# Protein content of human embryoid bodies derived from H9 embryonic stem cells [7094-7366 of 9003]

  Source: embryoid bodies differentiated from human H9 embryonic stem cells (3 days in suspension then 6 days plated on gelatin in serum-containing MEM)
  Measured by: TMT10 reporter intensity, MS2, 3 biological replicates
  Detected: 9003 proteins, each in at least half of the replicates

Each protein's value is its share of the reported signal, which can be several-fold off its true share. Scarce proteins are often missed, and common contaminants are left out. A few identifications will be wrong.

| Symbol | Protein | Share (ppm) |
| --- | --- | --- |
| FANCL | E3 ubiquitin-protein ligase FANCL | 12 |
| FAM161A | Protein FAM161A | 11 |
| CENATAC | Centrosomal AT-AC splicing factor | 11 |
| THBS2 | Thrombospondin-2 | 11 |
| FANCB | Fanconi anemia group B protein | 11 |
| CHMP4C | Charged multivesicular body protein 4c | 11 |
| TMEM9 | Proton-transporting V-type ATPase complex assembly regulator TMEM9 | 11 |
| FBXL6 | F-box/LRR-repeat protein 6 | 11 |
| GALNT3 | Polypeptide N-acetylgalactosaminyltransferase 3 | 11 |
| ANKIB1 | Ankyrin repeat and IBR domain-containing protein 1 | 11 |
| CMC1 | COX assembly mitochondrial protein homolog | 11 |
| ARSK | Arylsulfatase K | 11 |
| USP54 | Ubiquitin carboxyl-terminal hydrolase 54 | 11 |
| SORCS1 | VPS10 domain-containing receptor SorCS1 | 11 |
| ALG3 | Dol-P-Man:Man(5)GlcNAc(2)-PP-Dol alpha-1,3-mannosyltransferase | 11 |
| CRYAA | Alpha-crystallin A chain | 11 |
| MTFMT | Methionyl-tRNA formyltransferase, mitochondrial | 11 |
| ASB6 | Ankyrin repeat and SOCS box protein 6 | 11 |
| GBA2 | Non-lysosomal glucosylceramidase | 11 |
| SNX14 | Sorting nexin-14 | 11 |
| MAGEL2 | MAGE-like protein 2 | 11 |
| NCOA7 | Nuclear receptor coactivator 7 | 11 |
| TFPI | Tissue factor pathway inhibitor | 11 |
| SULF2 | Extracellular sulfatase Sulf-2 | 11 |
| FAM200C | Protein FAM200C | 11 |
| SENP8 | Sentrin-specific protease 8 | 11 |
| UBE2B | Ubiquitin-conjugating enzyme E2 B | 11 |
| KCTD14 | BTB/POZ domain-containing protein KCTD14 | 11 |
| EIF4EBP1 | Eukaryotic translation initiation factor 4E-binding protein 1 | 11 |
| EFR3B | Protein EFR3 homolog B | 11 |
| POP5 | Ribonuclease P/MRP protein subunit POP5 | 11 |
| CRADD | Death domain-containing protein CRADD | 11 |
| PLAUR | Urokinase plasminogen activator surface receptor | 11 |
| PLD2 | Phospholipase D2 | 11 |
| RAB27A | Ras-related protein Rab-27A | 11 |
| PIAS3 | E3 SUMO-protein ligase PIAS3 | 11 |
| ATP7A | Copper-transporting ATPase 1 | 11 |
| CDC42BPG | Serine/threonine-protein kinase MRCK gamma | 11 |
| FIRRM | FIGNL1-interacting regulator of recombination and mitosis | 11 |
| ARHGAP28 | Rho GTPase-activating protein 28 | 11 |
| TAF12 | Transcription initiation factor TFIID subunit 12 | 11 |
| RAPGEF1 | Rap guanine nucleotide exchange factor 1 | 11 |
| TMEM179B | Transmembrane protein 179B | 11 |
| FAM177A1 | Protein FAM177A1 | 11 |
| IFT20 | Intraflagellar transport protein 20 homolog | 11 |
| SIDT2 | SID1 transmembrane family member 2 | 11 |
| TMEM119 | Transmembrane protein 119 | 11 |
| GON7 | EKC/KEOPS complex subunit GON7 | 11 |
| CMC4 | Cx9C motif-containing protein 4 | 11 |
| DEF6 | Differentially expressed in FDCP 6 homolog | 11 |
| C5orf24 | UPF0461 protein C5orf24 | 11 |
| PCDH19 | Protocadherin-19 | 11 |
| SLFN11 | Schlafen family member 11 | 11 |
| MCM9 | DNA helicase MCM9 | 11 |
| RIC1 | Guanine nucleotide exchange factor subunit RIC1 | 11 |
| MAL2 | Protein MAL2 | 11 |
| SRSF8 | Serine/arginine-rich splicing factor 8 | 11 |
| ADAMTS7 | A disintegrin and metalloproteinase with thrombospondin motifs 7 | 11 |
| JMY | Junction-mediating and -regulatory protein | 11 |
| POMT1 | Protein O-mannosyl-transferase 1 | 11 |
| EHHADH | Peroxisomal bifunctional enzyme | 11 |
| FBXO4 | F-box only protein 4 | 11 |
| FBXO5 | F-box only protein 5 | 11 |
| SLC12A6 | Solute carrier family 12 member 6 | 11 |
| DIXDC1 | Dixin | 11 |
| CDKN1A | Cyclin-dependent kinase inhibitor 1 | 11 |
| TRUB2 | Pseudouridylate synthase TRUB2, mitochondrial | 11 |
| PARD3B | Partitioning defective 3 homolog B | 11 |
| ELF1 | ETS-related transcription factor Elf-1 | 11 |
| ANKRD10 | Ankyrin repeat domain-containing protein 10 | 11 |
| DPP8 | Dipeptidyl peptidase 8 | 11 |
| PIGW | Glucosaminyl-phosphatidylinositol-acyltransferase PIGW | 11 |
| LFNG | Beta-1,3-N-acetylglucosaminyltransferase lunatic fringe | 11 |
| RFX5 | DNA-binding protein RFX5 | 11 |
| ASNSD1 | Asparagine synthetase domain-containing protein 1 | 11 |
| MPHOSPH9 | M-phase phosphoprotein 9 | 11 |
| MFSD11 | UNC93-like protein MFSD11 | 11 |
| TULP3 | Tubby-related protein 3 | 11 |
| CASTOR2 | Cytosolic arginine sensor for mTORC1 subunit 2 | 11 |
| SLC1A1 | Excitatory amino acid transporter 3 | 11 |
| ROGDI | Protein rogdi homolog | 11 |
| TCEANC2 | Transcription elongation factor A N-terminal and central domain-containing protein 2 | 11 |
| CEBPG | CCAAT/enhancer-binding protein gamma | 11 |
| GRB7 | Growth factor receptor-bound protein 7 | 11 |
| ID3 | DNA-binding protein inhibitor ID-3 | 11 |
| TSPAN3 | Tetraspanin-3 | 11 |
| RNASEH2C | Ribonuclease H2 subunit C | 11 |
| TEPSIN | AP-4 complex accessory subunit Tepsin | 11 |
| PLCB1 | 1-phosphatidylinositol 4,5-bisphosphate phosphodiesterase beta-1 | 11 |
| C14orf119 | Uncharacterized protein C14orf119 | 11 |
| KLF16 | Krueppel-like factor 16 | 11 |
| MTARC2 | Mitochondrial amidoxime reducing component 2 | 11 |
| SUMF1 | Formylglycine-generating enzyme | 11 |
| UBE2D1/UBE2D4 | Ubiquitin-conjugating enzyme E2 D1 | 11 |
| TPD52L1 | Tumor protein D53 | 11 |
| NIN | Ninein | 11 |
| DNAJC30 | DnaJ homolog subfamily C member 30, mitochondrial | 11 |
| RRN3 | RNA polymerase I-specific transcription initiation factor RRN3 | 11 |
| CYP26A1 | Cytochrome P450 26A1 | 11 |
| POC1A | POC1 centriolar protein homolog A | 11 |
| CEP68 | Centrosomal protein of 68 kDa | 11 |
| MOB3B | MOB kinase activator 3B | 11 |
| NTM | Neurotrimin | 11 |
| TTC9C | Tetratricopeptide repeat protein 9C | 11 |
| MAFG | Transcription factor MafG | 11 |
| CTHRC1 | Collagen triple helix repeat-containing protein 1 | 11 |
| DPYD | Dihydropyrimidine dehydrogenase [NADP(+)] | 11 |
| FADS3 | Fatty acid desaturase 3 | 11 |
| TSPAN31 | Tetraspanin-31 | 11 |
| FIGNL1 | Fidgetin-like protein 1 | 11 |
| PYROXD1 | Pyridine nucleotide-disulfide oxidoreductase domain-containing protein 1 | 11 |
| IFT43 | Intraflagellar transport protein 43 homolog | 11 |
| CCDC77 | Coiled-coil domain-containing protein 77 | 11 |
| PAK3 | Serine/threonine-protein kinase PAK 3 | 11 |
| BSCL2 | Seipin | 11 |
| CENPO | Centromere protein O | 11 |
| ANKRD46 | Ankyrin repeat domain-containing protein 46 | 11 |
| APBB1 | Amyloid beta precursor protein binding family B member 1 | 11 |
| REST | RE1-silencing transcription factor | 11 |
| FGFR1OP2 | FGFR1 oncogene partner 2 | 11 |
| DCBLD1 | Discoidin, CUB and LCCL domain-containing protein 1 | 11 |
| MT1F | Metallothionein-1F | 11 |
| SLC37A4 | Glucose-6-phosphate exchanger SLC37A4 | 11 |
| CDT1 | DNA replication factor Cdt1 | 11 |
| ATXN1L | Ataxin-1-like | 11 |
| MBOAT2 | Membrane-bound glycerophospholipid O-acyltransferase 2 | 11 |
| ADCY6 | Adenylate cyclase type 6 | 11 |
| SGCD | Delta-sarcoglycan | 11 |
| MCM10 | Protein MCM10 homolog | 11 |
| RFX3 | Transcription factor RFX3 | 11 |
| ARL6 | ADP-ribosylation factor-like protein 6 | 11 |
| TAP1 | Antigen peptide transporter 1 | 11 |
| OSTM1 | Osteopetrosis-associated transmembrane protein 1 | 11 |
| XRCC3 | DNA repair protein XRCC3 | 10 |
| JUNB | Transcription factor JunB | 10 |
| ESCO1 | N-acetyltransferase ESCO1 | 10 |
| DEGS1 | Sphingolipid delta(4)-desaturase DES1 | 10 |
| ZDBF2 | DBF4-type zinc finger-containing protein 2 | 10 |
| NKIRAS1 | NF-kappa-B inhibitor-interacting Ras-like protein 1 | 10 |
| OTULINL | Inactive ubiquitin thioesterase OTULINL | 10 |
| AP4S1 | AP-4 complex subunit sigma-1 | 10 |
| CACNG6 | Voltage-dependent calcium channel gamma-6 subunit | 10 |
| FBXW9 | F-box/WD repeat-containing protein 9 | 10 |
| TNFRSF11B | Tumor necrosis factor receptor superfamily member 11B | 10 |
| HASPIN | Serine/threonine-protein kinase haspin | 10 |
| TMEM208 | Transmembrane protein 208 | 10 |
| LIMS2 | LIM and senescent cell antigen-like-containing domain protein 2 | 10 |
| BAK1 | Bcl-2 homologous antagonist/killer | 10 |
| TRAM2 | Translocating chain-associated membrane protein 2 | 10 |
| GSKIP | GSK3B-interacting protein | 10 |
| KANSL2 | KAT8 regulatory NSL complex subunit 2 | 10 |
| GPATCH2 | G patch domain-containing protein 2 | 10 |
| ATF7 | Cyclic AMP-dependent transcription factor ATF-7 | 10 |
| MTCL3 | Microtubule cross-linking factor 3 | 10 |
| ANKHD1-EIF4EBP3 | ANKHD1-EIF4EBP3 readthrough | 10 |
| FBXW5 | F-box/WD repeat-containing protein 5 | 10 |
| CYP7B1 | Cytochrome P450 7B1 | 10 |
| SLC16A2 | Monocarboxylate transporter 8 | 10 |
| ENPP2 | Autotaxin | 10 |
| FAM124A | Protein FAM124A | 10 |
| TUSC2 | Tumor suppressor candidate 2 | 10 |
| ANGPTL2 | Angiopoietin-related protein 2 | 10 |
| STEAP3 | Metalloreductase STEAP3 | 10 |
| ZNF589 | Zinc finger protein 589 | 10 |
| OMA1 | Metalloendopeptidase OMA1, mitochondrial | 10 |
| URGCP | Up-regulator of cell proliferation | 10 |
| CCDC92 | Coiled-coil domain-containing protein 92 | 10 |
| NIPA2 | Magnesium transporter NIPA2 | 10 |
| ZBTB1 | Zinc finger and BTB domain-containing protein 1 | 10 |
| GRAMD4 | GRAM domain-containing protein 4 | 10 |
| DCAF6 | DDB1- and CUL4-associated factor 6 | 10 |
| UBE2J2 | Ubiquitin-conjugating enzyme E2 J2 | 10 |
| HCFC2 | Host cell factor 2 | 10 |
| C2CD3 | C2 domain-containing protein 3 | 10 |
| TVP23B/TVP23C | Golgi apparatus membrane protein TVP23 homolog B | 10 |
| TXNDC15 | Thioredoxin domain-containing protein 15 | 10 |
| RESF1 | Retroelement silencing factor 1 | 10 |
| GAS6 | Growth arrest-specific protein 6 | 10 |
| FBXO45 | F-box/SPRY domain-containing protein 1 | 10 |
| SLC67A1 | Solute carrier family 67 member A1 | 10 |
| SYNGR1 | Synaptogyrin-1 | 10 |
| PARD6G | Partitioning defective 6 homolog gamma | 10 |
| NAB1 | NGFI-A-binding protein 1 | 10 |
| ADCY3 | Adenylate cyclase type 3 | 10 |
| PRPF40B | Pre-mRNA-processing factor 40 homolog B | 10 |
| CPTP | Ceramide-1-phosphate transfer protein | 10 |
| SAMD11 | Sterile alpha motif domain-containing protein 11 | 10 |
| TADA2B | Transcriptional adapter 2-beta | 10 |
| TICRR | Treslin | 10 |
| TRAF7 | E3 ubiquitin-protein ligase TRAF7 | 10 |
| RABIF | Guanine nucleotide exchange factor MSS4 | 10 |
| RTKN2 | Rhotekin-2 | 10 |
| CFAP410 | Cilia- and flagella-associated protein 410 | 10 |
| GALNT10 | Polypeptide N-acetylgalactosaminyltransferase 10 | 10 |
| ATF6 | Cyclic AMP-dependent transcription factor ATF-6 alpha | 10 |
| COX6A1 | Cytochrome c oxidase subunit 6A1, mitochondrial | 10 |
| CMC2 | COX assembly mitochondrial protein 2 homolog | 10 |
| AIG1 | Androgen-induced gene 1 protein | 10 |
| TBC1D10A | TBC1 domain family member 10A | 10 |
| BRINP1 | BMP/retinoic acid-inducible neural-specific protein 1 | 10 |
| MBIP | MAP3K12-binding inhibitory protein 1 | 10 |
| LPIN1 | Phosphatidate phosphatase LPIN1 | 10 |
| CAMK1D | Calcium/calmodulin-dependent protein kinase type 1D | 10 |
| CCDC102A | Coiled-coil domain-containing protein 102A | 10 |
| AOX1 | Aldehyde oxidase | 10 |
| pk | Protein kinase | 10 |
| LMO4 | LIM domain transcription factor LMO4 | 10 |
| IPMK | Inositol polyphosphate multikinase | 10 |
| BRAF | Serine/threonine-protein kinase B-raf | 10 |
| C9orf72 | Guanine nucleotide exchange factor C9orf72 | 10 |
| LPCAT4 | Lysophospholipid acyltransferase LPCAT4 | 10 |
| HEXD | Hexosaminidase D | 10 |
| ACVR2A | Activin receptor type-2A | 9.9 |
| NOL12 | Nucleolar protein 12 | 9.9 |
| EPHB3 | Ephrin type-B receptor 3 | 9.9 |
| VAMP2 | Vesicle-associated membrane protein 2 | 9.9 |
| AMOT | Angiomotin | 9.9 |
| BBS4 | BBSome complex member BBS4 | 9.9 |
| PACSIN1 | Protein kinase C and casein kinase substrate in neurons protein 1 | 9.9 |
| LRRC17 | Leucine-rich repeat-containing protein 17 | 9.9 |
| EOLA2/EOLA1 | Protein EOLA2 | 9.9 |
| COQ6 | Ubiquinone biosynthesis monooxygenase COQ6, mitochondrial | 9.9 |
| MSL2 | E3 ubiquitin-protein ligase MSL2 | 9.9 |
| PPP1R3D | Protein phosphatase 1 regulatory subunit 3D | 9.9 |
| SBNO2 | Protein strawberry notch homolog 2 | 9.9 |
| TMEM131L | Transmembrane protein 131-like | 9.9 |
| NOL4L | Nucleolar protein 4-like | 9.8 |
| MRPS14 | Small ribosomal subunit protein uS14m | 9.8 |
| HLA-DQB1 | HLA class II histocompatibility antigen, DQ beta 1 chain | 9.8 |
| ZNF354A | Zinc finger protein 354A | 9.8 |
| CDH20 | Cadherin-20 | 9.8 |
| NPAT | Protein NPAT | 9.8 |
| IDO1 | Indoleamine 2,3-dioxygenase 1 | 9.8 |
| SHROOM4 | Protein Shroom4 | 9.8 |
| YIPF1 | Protein YIPF1 | 9.8 |
| MAPK9 | Mitogen-activated protein kinase 9 | 9.8 |
| CHPF | Chondroitin sulfate synthase 2 | 9.8 |
| DNALI1 | Axonemal dynein light intermediate polypeptide 1 | 9.8 |
| SEMA5A | Semaphorin-5A | 9.8 |
| BET1L | BET1-like protein | 9.7 |
| ICA1L | Islet cell autoantigen 1-like protein | 9.7 |
| UAP1L1 | UDP-N-acetylhexosamine pyrophosphorylase-like protein 1 | 9.7 |
| UBE2E1 | Ubiquitin-conjugating enzyme E2 E1 | 9.7 |
| NAV3 | Neuron navigator 3 | 9.7 |
| TRAK1 | Trafficking kinesin-binding protein 1 | 9.7 |
| CYBRD1 | Plasma membrane ascorbate-dependent reductase CYBRD1 | 9.7 |
| AHR | Aryl hydrocarbon receptor | 9.7 |
| ARHGEF39 | Rho guanine nucleotide exchange factor 39 | 9.7 |
| ARHGAP23 | Rho GTPase-activating protein 23 | 9.7 |
| TMEM231 | Transmembrane protein 231 | 9.7 |
| CDA | Cytidine deaminase | 9.7 |
| PPP1R14C | Protein phosphatase 1 regulatory subunit 14C | 9.7 |
| RNF10 | E3 ubiquitin-protein ligase RNF10 | 9.7 |
| PEX16 | Peroxisomal membrane protein PEX16 | 9.7 |
| ADARB1 | Double-stranded RNA-specific editase 1 | 9.7 |
| ALDH1L1 | Cytosolic 10-formyltetrahydrofolate dehydrogenase | 9.6 |
| CLMP | CXADR-like membrane protein | 9.6 |
| SFMBT1 | Scm-like with four MBT domains protein 1 | 9.6 |
| TTC9 | Tetratricopeptide repeat protein 9A | 9.6 |
| GDF15 | Growth/differentiation factor 15 | 9.6 |
| PTPMT1 | Phosphatidylglycerophosphatase and protein-tyrosine phosphatase 1 | 9.6 |
| FANCA | Fanconi anemia group A protein | 9.6 |
| MEIS1 | Homeobox protein Meis1 | 9.6 |
| NADSYN1 | Glutamine-dependent NAD(+) synthetase | 9.5 |
| NACAD | NAC-alpha domain-containing protein 1 | 9.5 |
| RFLNB | Refilin-B | 9.5 |
| PFKFB4 | 6-phosphofructo-2-kinase/fructose-2,6-bisphosphatase 4 | 9.5 |
| TRANK1 | TPR and ankyrin repeat-containing protein 1 | 9.5 |
| NAA40 | N-alpha-acetyltransferase 40 | 9.5 |
| IFRD1 | Interferon-related developmental regulator 1 | 9.5 |
| CAMKK1 | Calcium/calmodulin-dependent protein kinase kinase 1 | 9.5 |
| SUSD5 | Sushi domain-containing protein 5 | 9.5 |
| ITM2B | Integral membrane protein 2B | 9.5 |